**Bos taurus FCHSD1, FCH and double SH3 domains protein 1**

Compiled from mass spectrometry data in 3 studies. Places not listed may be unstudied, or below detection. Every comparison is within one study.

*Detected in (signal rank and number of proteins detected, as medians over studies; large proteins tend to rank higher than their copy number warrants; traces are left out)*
- testis; no. 940 of 4400 (1 study)
- MDBK cells (Bos taurus with Caprine alphaherpesvirus 1); no. 1200 of 3100 (1 study)
- MDBK cells; no. 1200 of 3100 (1 study)
- anterior pituitary; no. 1700 of 3800 (1 study)